**A0A3Q7GJG3 (Clathrin heavy chain), Solanum lycopersicum**

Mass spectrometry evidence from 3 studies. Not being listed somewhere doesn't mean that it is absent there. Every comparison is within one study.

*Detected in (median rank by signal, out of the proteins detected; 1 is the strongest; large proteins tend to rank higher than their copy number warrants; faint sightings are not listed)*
- stamen: no. 500 of 2100 (1 study)
- leaf: no. 1000 of 2100 (1 study)

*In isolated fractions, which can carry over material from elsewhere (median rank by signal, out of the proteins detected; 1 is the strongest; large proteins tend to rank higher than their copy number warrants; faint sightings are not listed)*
- phloem exudate: no. 140 of 1900 (1 study)